Eukaryotic translation initiation factor 3 subunit I (Eif3i) in Rattus norvegicus

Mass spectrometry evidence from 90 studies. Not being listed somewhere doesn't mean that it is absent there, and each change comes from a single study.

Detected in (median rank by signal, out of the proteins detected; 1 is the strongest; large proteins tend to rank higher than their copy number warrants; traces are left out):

heart primordium [rank 300 of 7200 (1 study)]
primitive heart tube [rank 420 of 7100 (1 study)]
cultured neuronal cells [rank 420 of 6300 (1 study)]
INS-1 cells [rank 400 of 5000 (1 study)]
thymus [rank 440 of 3800 (1 study)]
NR8383 cells [rank 700 of 6000 (1 study)]
astrocytes [rank 620 of 3700 (1 study)]
PC12 cells [rank 620 of 3600 (3 studies, 320 to 630)]
lateral septum [rank 660 of 3800 (1 study)]
INS-1 832/13 cells [rank 630 of 3200 (1 study)]
RCS cells [rank 660 of 3400 (1 study)]
INS-1E cells [rank 940 of 6300 (2 studies, 750 to 1100)]
ovary [rank 690 of 2400 (1 study)]
cardiac fibroblasts [rank 800 of 2800 (1 study)]
glomerulus [rank 1200 of 6200 (1 study)]
submandibular gland [rank 1100 of 4700 (1 study)]
oligodendrocyte precursor cells [rank 910 of 3400 (1 study)]
C6 cells [rank 580 of 1300 (1 study)]
cardiomyocytes [rank 1000 of 4000 (3 studies, 980 to 1200)]
prostate [rank 990 of 3900 (1 study)]
spermatids [rank 1000 of 4200 (1 study)]
testis [rank 900 of 3000 (4 studies, 790 to 1100)]
lung [rank 1200 of 5100 (3 studies, 940 to 1400)]
primary hepatocytes [rank 810 of 2200 (1 study)]
spermatocytes [rank 1200 of 4300 (1 study)]
spleen [rank 910 of 2600 (1 study)]
cardiomyocyte-neuron co-culture [rank 920 of 2500 (1 study)]
bone marrow mesenchymal stromal cells [rank 1600 of 7300 (1 study)]
medial prefrontal cortex [rank 1300 of 4500 (1 study)]
colon [rank 860 of 1800 (1 study)]
liver [rank 1200 of 3300 (13 studies, middle half 1000 to 1400)]
left atrium [rank 1500 of 5600 (1 study)]
right atrium [rank 1500 of 5700 (1 study)]
kidney tubules [rank 1600 of 5900 (1 study)]
left ventricle [rank 1500 of 5400 (1 study)]
cortical neurons [rank 1200 of 3300 (2 studies, 1000 to 1300)]
Sertoli cells [rank 1400 of 4400 (1 study)]
frontal cortex [rank 1600 of 5800 (2 studies, 1000 to 2200)]
skeletal muscle [rank 1100 of 2600 (2 studies)]
heart [rank 1400 of 4100 (10 studies, middle half 1300 to 1700)]
right ventricle [rank 1600 of 5300 (1 study)]
kidney [rank 1400 of 4000 (6 studies, 1200 to 2100)]
visual cortex [rank 970 of 1900 (1 study)]
neurointermediate lobe of pituitary [rank 1900 of 7400 (2 studies, 1500 to 2300)]
heart ventricle [rank 1000 of 2100 (1 study)]
spinal cord [rank 1700 of 5500 (4 studies, 1500 to 3200)]
hippocampus [rank 1600 of 5200 (6 studies, 1100 to 2200)]
atrial cardiomyocytes [rank 1500 of 4400 (1 study)]
medial amygdala [rank 1700 of 4500 (1 study)]
heart left ventricle [rank 1500 of 3300 (4 studies, 1200 to 1700)]
R28 cells [rank 1700 of 4200 (1 study)]
cochlea [rank 1200 of 2000 (1 study)]
nucleus accumbens [rank 2000 of 5900 (2 studies, 1000 to 3100)]
brain [rank 1700 of 3200 (7 studies, 1000 to 2900)]
cerebral cortex [rank 2000 of 3900 (1 study)]
trigeminal ganglion [rank 2400 of 4800 (1 study)]
neocortex [rank 2200 of 3300 (1 study)]
cerebellum molecular layer [rank 3000 of 5100 (1 study)]
cerebellar white matter [rank 3400 of 4900 (1 study)]

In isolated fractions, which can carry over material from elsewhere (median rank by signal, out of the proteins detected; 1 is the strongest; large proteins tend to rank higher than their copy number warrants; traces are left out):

cultured neuronal cells, culture medium [rank 360 of 2900 (1 study)]
PC12 cells, culture medium [rank 320 of 1900 (1 study)]
INS-1E cells, membranes [rank 760 of 9300 (1 study)]
INS-1E cells, cytoplasm [rank 840 of 6800 (1 study)]
INS-1E cells, nucleus [rank 1300 of 9300 (1 study)]
L6 myoblasts, membranes [rank 1200 of 6200 (1 study)]

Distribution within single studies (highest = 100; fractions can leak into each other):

testis 100, liver 77, spleen 74, kidney 54, down to brain 36
testis 100, kidney 68, skeletal muscle 61, lung 48

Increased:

membrane-enriched fraction of rat L6 myoblast cell line differentiated into myotubes; 7-day myotubes vs undifferentiated myoblasts: 1.3× (n=3)

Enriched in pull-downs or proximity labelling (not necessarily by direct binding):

anti-AKAP2 immunoprecipitations from primary rat cardiac fibroblasts; AKAP2 immunoprecipitation vs control IgG: 5× (n=3)
anti-PAK1 or control IgG immunoprecipitates from primary rat oligodendrocyte cultures; PAK1 immunoprecipitation vs control IgG immunoprecipitation: quantified only in PAK1 IP (n=5)

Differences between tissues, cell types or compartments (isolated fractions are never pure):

Rattus norvegicus; liver vs brain: 2.1× higher (n=8, technical repeats)
Rattus norvegicus; lung vs kidney: 1.5× lower (n=4)
Rattus norvegicus; testis vs liver, both fresh frozen: 1.6× higher (n=4)
Rattus norvegicus; testis vs kidney: 1.5× higher (n=4)